Proteins in conditioned medium of mouse embryonic fibroblasts without heparin [1-206 of 825]

Mouse embryonic fibroblasts were cultured, and the proteins released into their culture medium (the secretome) were collected and prepared for label-free mass spectrometry using a commercial kit. These are the control samples, with no heparin added, from a test of whether heparin interferes with this sample preparation. Heparin is used to release heparan sulfate proteoglycan-binding proteins from the cell layer, including shed ectodomains of substrates of the membrane protease ADAM17 that would otherwise stay bound at the cell surface.

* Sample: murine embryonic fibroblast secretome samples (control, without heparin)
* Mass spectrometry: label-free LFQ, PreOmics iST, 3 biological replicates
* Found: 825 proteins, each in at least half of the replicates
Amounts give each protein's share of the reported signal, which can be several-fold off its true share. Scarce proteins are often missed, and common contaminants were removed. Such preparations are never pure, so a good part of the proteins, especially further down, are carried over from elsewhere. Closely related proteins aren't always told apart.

gene,protein,amount (%),seen_in,known_location
Actg1/Actb,"Actin, cytoplasmic 2",4.5,3/3,cytoplasm and cytoskeleton
Vim,Vimentin,3.4,3/3,cytoplasm and cytoskeleton
Col1a1,Collagen alpha-1(I) chain,3,3/3,secreted and extracellular space
Fstl1,Follistatin-related protein 1,2.3,3/3,secreted
Ppia,Peptidyl-prolyl cis-trans isomerase A,1.9,3/3,cytoplasm and secreted
Lgals1,Galectin-1,1.5,3/3,secreted and extracellular space
Eno1,Alpha-enolase,1.5,3/3,cytoplasm and cell membrane
Col1a2,Collagen alpha-2(I) chain,1.4,3/3,secreted and extracellular space
Ywhaz,14-3-3 protein zeta/delta,1.3,3/3,cytoplasm and melanosome
Pcolce,Procollagen C-endopeptidase enhancer 1,1.3,3/3,secreted
Fn1,Fibronectin,1.2,3/3,secreted and extracellular space
Cst3,Cystatin-C,1.2,3/3,secreted
Pkm,Pyruvate kinase PKM,1.1,3/3,cytoplasm and nucleus
Hspa8,Heat shock cognate 71 kDa protein,1.1,3/3,cytoplasm and melanosome
Prep,Prolyl endopeptidase,1,3/3,cytoplasm
Sparc,SPARC,1,3/3,secreted and extracellular space
Fbln2,Fibulin-2,0.99,3/3,secreted and extracellular space
Nme2,Nucleoside diphosphate kinase B,0.98,3/3,cytoplasm and cell projection
B2m,Beta-2-microglobulin,0.97,3/3,secreted
Sod1,Superoxide dismutase [Cu-Zn],0.95,3/3,cytoplasm and nucleus
S100a6,Protein S100-A6,0.94,3/3,nucleus and cytoplasm
Cpe,Carboxypeptidase E,0.87,3/3,cytoplasmic vesicle and secretory vesicle
Nucb1,Nucleobindin-1,0.85,3/3,Golgi and cytoplasm
Eif5a,Eukaryotic translation initiation factor 5A-1,0.81,3/3,cytoplasm and nucleus
Uba52/Rps27a/Ubb/…,Ubiquitin-ribosomal protein eL40 fusion protein,0.8,3/3,cytoplasm and nucleus
Tpi1,Triosephosphate isomerase,0.78,3/3,cytoplasm
Cfl1,Cofilin-1,0.78,3/3,nucleus and cytoplasm
Calu,Calumenin,0.72,3/3,endoplasmic reticulum and Golgi
Psap,Prosaposin,0.71,3/3,secreted and lysosome
Col6a1,Collagen alpha-1(VI) chain,0.68,3/3,secreted and extracellular space
S100a4,Protein S100-A4,0.62,3/3,secreted and nucleus
Msln,Mesothelin,0.61,3/3,cell membrane and Golgi
Tpt1,Translationally-controlled tumor protein,0.61,3/3,cytoplasm
Txn,Thioredoxin,0.61,3/3,nucleus and cytoplasm
Ldha,L-lactate dehydrogenase A chain,0.6,3/3,cytoplasm
Bgn,Biglycan,0.59,3/3,secreted and extracellular space
Tpm1,"Tropomyosin 1, alpha",0.57,3/3,
Prdx1,Peroxiredoxin-1,0.53,3/3,cytoplasm
Ddt,D-dopachrome decarboxylase,0.53,3/3,cytoplasm
Mdh2,"Malate dehydrogenase, mitochondrial",0.53,3/3,mitochondrion
Atp6ap1,V-type proton ATPase subunit S1,0.53,3/3,endoplasmic reticulum and cytoplasmic vesicle
Mif,Macrophage migration inhibitory factor,0.51,3/3,secreted and cytoplasm
Pgk1,Phosphoglycerate kinase 1,0.51,3/3,cytoplasm and cytosol
Hsp90ab1,Heat shock protein HSP 90-beta,0.49,3/3,cytoplasm and melanosome
Ctsb,Cathepsin B,0.48,3/3,lysosome and melanosome
Eef1a1/Eef1a2,Elongation factor 1-alpha 1,0.46,3/3,cytoplasm and nucleus
Col5a2,Collagen alpha-2(V) chain,0.45,3/3,secreted and extracellular space
Fkbp10,Peptidyl-prolyl cis-trans isomerase FKBP10,0.44,3/3,endoplasmic reticulum
Hspg2,Basement membrane-specific heparan sulfate proteoglycan core protein,0.43,3/3,secreted and extracellular space
Lgals3,Galectin-3,0.42,3/3,cytoplasm and nucleus
Hnrnpa2b1,Heterogeneous nuclear ribonucleoproteins A2/B1,0.4,3/3,nucleus and nucleoplasm
Ctsl,Procathepsin L,0.4,3/3,lysosome and apical cell membrane
Cdh2,Cadherin-2,0.4,3/3,cell membrane and sarcolemma
Dag1,Dystroglycan 1,0.4,3/3,secreted and extracellular space
Aldoa,Fructose-bisphosphate aldolase A,0.39,3/3,cytoplasm and myofibril
Eef2,Elongation factor 2,0.39,3/3,cytoplasm and nucleus
Efemp1,EGF-containing fibulin-like extracellular matrix protein 1,0.39,3/3,secreted and extracellular space
Flna,Filamin-A,0.38,3/3,cytoplasm and cell cortex
Vcp,Transitional endoplasmic reticulum ATPase,0.38,3/3,cytoplasm and cytosol
Csf1,Macrophage colony-stimulating factor 1,0.38,3/3,cell membrane and secreted
Tuba1c/Tuba1a/Tuba1b/…,Tubulin alpha-1C chain,0.37,3/3,cytoplasm and cytoskeleton
Hsp90aa1,Heat shock protein HSP 90-alpha,0.36,3/3,nucleus and cytoplasm
Actn1,Alpha-actinin-1,0.36,3/3,cytoplasm and cytoskeleton
Cpsf3,Cleavage and polyadenylation specificity factor subunit 3,0.36,2/3,nucleus
Ppic,Peptidyl-prolyl cis-trans isomerase C,0.35,3/3,cytoplasm
Pgam1,Phosphoglycerate mutase 1,0.35,3/3,
Pfn1,Profilin-1,0.34,3/3,cytoplasm and cytoskeleton
Msn,Moesin,0.34,3/3,cell membrane and cytoplasm
Gapdh,Glyceraldehyde-3-phosphate dehydrogenase,0.34,3/3,cytoplasm and cytosol
Actn4,Alpha-actinin-4,0.33,3/3,nucleus and cytoplasm
Ltbp1,Latent-transforming growth factor beta-binding protein 1,0.31,3/3,secreted and extracellular space
Ecm1,Extracellular matrix protein 1,0.29,3/3,secreted and extracellular space
Qsox1,Sulfhydryl oxidase 1,0.29,3/3,Golgi and secreted
Hnrnpa1,Heterogeneous nuclear ribonucleoprotein A1,0.29,3/3,nucleus and cytoplasm
Clstn1,Calsyntenin-1,0.28,3/3,postsynaptic cell membrane and endoplasmic reticulum
Prdx4,Peroxiredoxin-4,0.28,3/3,cytoplasm and endoplasmic reticulum
Col5a1,Collagen alpha-1(V) chain,0.27,3/3,secreted and extracellular space
Nid1,Nidogen-1,0.27,3/3,secreted and extracellular space
Psat1,Phosphoserine aminotransferase,0.26,3/3,
Eef1g,Elongation factor 1-gamma,0.26,3/3,
Htra1,Serine protease HTRA1,0.26,3/3,cell membrane and secreted
Prdx6,Peroxiredoxin-6,0.26,3/3,cytoplasm and lysosome
Serpine1,Plasminogen activator inhibitor 1,0.25,3/3,secreted
Nme1,Nucleoside diphosphate kinase A,0.25,3/3,cytoplasm and nucleus
Ctsa,Lysosomal protective protein,0.25,3/3,lysosome
Cd44,CD44 antigen,0.25,2/3,cell membrane and cell projection
Fscn1,Fascin,0.25,3/3,cytoplasm and cytosol
Prdx2,Peroxiredoxin-2,0.25,3/3,cytoplasm
Pdia3,Protein disulfide-isomerase A3,0.24,3/3,endoplasmic reticulum and melanosome
Tubb5,Tubulin beta-5 chain,0.24,3/3,cytoplasm and cytoskeleton
Ahnak,AHNAK nucleoprotein,0.23,3/3,
Arf1/Arf3/Arf2,ADP-ribosylation factor 1,0.23,3/3,Golgi and synapse
H4c1,Histone H4,0.23,3/3,nucleus and chromosome
Aebp1,Adipocyte enhancer-binding protein 1,0.23,3/3,secreted and cytoplasm
Rplp2,Large ribosomal subunit protein P2,0.23,3/3,
P4hb,Protein disulfide-isomerase,0.22,3/3,endoplasmic reticulum and melanosome
Ywhag,14-3-3 protein gamma,0.21,3/3,cytoplasm and cytosol
Sdf4,45 kDa calcium-binding protein,0.21,3/3,Golgi
Eef1b,Elongation factor 1-beta,0.2,3/3,
S100a10,Protein S100-A10,0.2,3/3,
H2bc4/H2bc18/H2bc9/…,Histone H2B type 1-C/E/G,0.2,3/3,nucleus and chromosome
Gdi2,Rab GDP dissociation inhibitor beta,0.2,3/3,cytoplasm and membrane
Cstb,Cystatin-B,0.2,3/3,cytoplasm
Ywhae,14-3-3 protein epsilon,0.2,3/3,nucleus and cytoplasm
Col4a1,Collagen alpha-1(IV) chain,0.2,3/3,secreted and extracellular space
Psma6,Proteasome subunit alpha type-6,0.2,3/3,cytoplasm and nucleus
Ran,GTP-binding nuclear protein Ran,0.19,3/3,nucleus and cytoplasm
Gsn,Gelsolin,0.19,3/3,cytoplasm and cytoskeleton
Pcna,Proliferating cell nuclear antigen,0.19,3/3,nucleus
Ppib,Peptidyl-prolyl cis-trans isomerase B,0.19,3/3,endoplasmic reticulum and melanosome
App,Amyloid-beta precursor protein,0.18,3/3,cell membrane and membrane
Plec,Plectin,0.18,3/3,cytoplasm and cytoskeleton
Alyref/Alyref2,THO complex subunit 4,0.18,3/3,nucleus and cytoplasm
Ogn,Mimecan,0.18,3/3,secreted and extracellular space
Ggh,Gamma-glutamyl hydrolase,0.18,3/3,secreted and extracellular space
Rbm3,RNA-binding protein 3,0.18,3/3,nucleus and cytoplasm
Myl6,Myosin light polypeptide 6,0.17,3/3,
Mcam,Cell surface glycoprotein MUC18,0.17,3/3,membrane
Lmna,Prelamin-A/C,0.17,3/3,nucleus and nucleoplasm
Tkt,Transketolase,0.16,3/3,
Calm3/Calm2/Calm1/…,Calmodulin-3,0.16,3/3,cytoplasm and cytoskeleton
Lox,Protein-lysine 6-oxidase,0.16,3/3,secreted and extracellular space
Col3a1,Collagen alpha-1(III) chain,0.16,3/3,secreted and extracellular space
Wdr1,WD repeat-containing protein 1,0.16,3/3,cytoplasm and cytoskeleton
Dbi,Acyl-CoA-binding protein,0.16,2/3,endoplasmic reticulum and Golgi
Col4a2,Collagen alpha-2(IV) chain,0.16,3/3,secreted and extracellular space
Flnb,Filamin-B,0.16,3/3,cytoplasm and cell cortex
Ube2n,Ubiquitin-conjugating enzyme E2 N,0.16,3/3,nucleus and cytoplasm
Pxdn,Peroxidasin homolog,0.15,3/3,secreted and extracellular space
Lgmn,Legumain,0.15,3/3,lysosome
Nutf2,Nuclear transport factor 2,0.15,3/3,cytoplasm and cytosol
Gpc1,Glypican-1,0.15,3/3,cell membrane and endosome
Tpm4,Tropomyosin alpha-4 chain,0.15,3/3,cytoplasm and cytoskeleton
S100a11,Protein S100-A11,0.15,3/3,cytoplasm and nucleus
Calr,Calreticulin,0.15,3/3,endoplasmic reticulum and cytoplasm
Ptbp1,Polypyrimidine tract-binding protein 1,0.14,3/3,nucleus
Gpi,Glucose-6-phosphate isomerase,0.14,3/3,cytoplasm and secreted
Tcp1,T-complex protein 1 subunit alpha,0.14,3/3,cytoplasm and cytosol
Ganab,Neutral alpha-glucosidase AB,0.14,3/3,endoplasmic reticulum and Golgi
Sumo2/Sumo3,Small ubiquitin-related modifier 2,0.14,3/3,nucleus and pml body
H2ac20/Hist2h2aa1,Histone H2A type 2-C,0.14,3/3,nucleus and chromosome
Rps12,Small ribosomal subunit protein eS12,0.14,3/3,nucleus and nucleolus
Otub1,Ubiquitin thioesterase OTUB1,0.14,3/3,cytoplasm
C1ra/C1rb,Complement C1r-A subcomponent,0.13,3/3,secreted and cell surface
Lrp1,Prolow-density lipoprotein receptor-related protein 1,0.13,3/3,cell membrane and membrane
Abracl,Costars family protein ABRACL,0.13,3/3,
Hint1,Adenosine 5'-monophosphoramidase HINT1,0.13,3/3,cytoplasm and nucleus
Pebp1,Phosphatidylethanolamine-binding protein 1,0.13,3/3,cytoplasm
Ube2l3,Ubiquitin-conjugating enzyme E2 L3,0.13,3/3,nucleus and cytoplasm
Psmb1,Proteasome subunit beta type-1,0.13,3/3,cytoplasm and nucleus
Tpm3,Tropomyosin alpha-3 chain,0.13,3/3,cytoplasm and cytoskeleton
Chst14,Carbohydrate sulfotransferase 14,0.13,3/3,Golgi
Lman1,Protein ERGIC-53,0.13,3/3,endoplasmic reticulum and Golgi
Ywhab,14-3-3 protein beta/alpha,0.13,3/3,cytoplasm and melanosome
Pgd,"6-phosphogluconate dehydrogenase, decarboxylating",0.12,3/3,cytoplasm
Ranbp1,Ran-specific GTPase-activating protein,0.12,3/3,
Cap1,Adenylyl cyclase-associated protein 1,0.12,3/3,cell membrane
Park7,Parkinson disease protein 7 homolog,0.12,3/3,cell membrane and cytoplasm
Dpysl2,Dihydropyrimidinase-related protein 2,0.12,3/3,cytoplasm and cytosol
Eef1d,Elongation factor 1-delta,0.12,3/3,nucleus
Rbbp7,Histone-binding protein RBBP7,0.12,3/3,nucleus
Col6a2,Collagen alpha-2(VI) chain,0.12,3/3,secreted and extracellular space
Ppa1,Inorganic pyrophosphatase,0.12,3/3,cytoplasm
Spp1,Osteopontin,0.12,3/3,secreted
Fasn,Fatty acid synthase,0.12,3/3,cytoplasm and melanosome
Bmp1,Bone morphogenetic protein 1,0.11,3/3,Golgi and secreted
Myh9,Myosin-9,0.11,3/3,cytoplasm and cytoskeleton
Masp1,Mannan-binding lectin serine protease 1,0.11,3/3,secreted
Psmb5,Proteasome subunit beta type-5,0.11,3/3,cytoplasm and nucleus
Arhgdia,Rho GDP-dissociation inhibitor 1,0.11,3/3,cytoplasm
Rpl10a,Large ribosomal subunit protein uL1,0.11,3/3,cytoplasm
Ddx39b,Spliceosome RNA helicase Ddx39b,0.11,3/3,nucleus and cytoplasm
Psma5,Proteasome subunit alpha type-5,0.11,3/3,cytoplasm and nucleus
Serpinb6,Serpin B6,0.11,3/3,cytoplasm
Ctsz,Cathepsin Z,0.11,3/3,lysosome
Col18a1,Collagen alpha-1(XVIII) chain,0.11,3/3,secreted and extracellular space
Ptk2,Focal adhesion kinase 1,0.11,3/3,cell junction and focal adhesion
Man2b1,Lysosomal alpha-mannosidase,0.11,3/3,lysosome
G3bp1,Ras GTPase-activating protein-binding protein 1,0.1,3/3,cytoplasm and cytosol
Ptms,Parathymosin,0.1,3/3,
Hexb,Beta-hexosaminidase subunit beta,0.1,3/3,lysosome and cytoplasmic vesicle
Rpl12,Large ribosomal subunit protein uL11,0.1,3/3,cytoplasm
Fkbp3,Peptidyl-prolyl cis-trans isomerase FKBP3,0.1,3/3,nucleus
Psma7/Psma8,Proteasome subunit alpha type-7,0.1,3/3,cytoplasm and nucleus
Ahsa1,Activator of 90 kDa heat shock protein ATPase homolog 1,0.1,3/3,cytoplasm and cytosol
Ncam1,Neural cell adhesion molecule 1,0.1,3/3,cell membrane
Cdh13,Cadherin-13,0.1,3/3,cell membrane and cytoplasm
Igfbp6,Insulin-like growth factor-binding protein 6,0.1,2/3,secreted
Stip1,Stress-induced-phosphoprotein 1,0.1,3/3,cytoplasm and nucleus
Fkbp1a,Peptidyl-prolyl cis-trans isomerase FKBP1A,0.098,3/3,cytoplasm and cytosol
Gstp1/Gstp2,Glutathione S-transferase P 1,0.098,3/3,cytoplasm and mitochondrion
Lsm8,U6 snRNA-associated Sm-like protein LSm8,0.097,3/3,nucleus
Psma3,Proteasome subunit alpha type-3,0.097,3/3,cytoplasm and nucleus
Septin11,Septin-11,0.096,3/3,cytoplasm and cytoskeleton
Tagln2,Transgelin-2,0.093,3/3,
Psma1,Proteasome subunit alpha type-1,0.092,3/3,cytoplasm and nucleus
Hars1,"Histidine--tRNA ligase, cytoplasmic",0.09,3/3,cytoplasm
Serpinh1,Serpin H1,0.09,3/3,endoplasmic reticulum
Rbbp4,Histone-binding protein RBBP4,0.089,3/3,nucleus and chromosome
Sdcbp,Syntenin-1,0.089,3/3,cell junction and focal adhesion
Adam10,Disintegrin and metalloproteinase domain-containing protein 10,0.087,3/3,cell membrane and Golgi
Rpsa,Small ribosomal subunit protein uS2,0.087,3/3,cell membrane and cytoplasm
Caprin1,Caprin-1,0.086,3/3,cytoplasm and cytoplasmic ribonucleoprotein granule
Scpep1,Retinoid-inducible serine carboxypeptidase,0.085,3/3,secreted
Rps28,Small ribosomal subunit protein eS28,0.085,3/3,cytoplasm and cytosol
Capza2,F-actin-capping protein subunit alpha-2,0.085,3/3,

Extracellular matrix and secreted proteins typical of fibroblasts rank high, including type I collagen chains, fibronectin, SPARC, procollagen C-endopeptidase enhancer and follistatin-related protein 1. Abundant cytoplasmic proteins such as actin, vimentin and glycolytic enzymes also rank near the top; they probably come from damaged cells or released vesicles rather than from classical secretion. Ectodomains of membrane proteins, such as mesothelin, and beta-2-microglobulin, the light chain of MHC class I, are also present.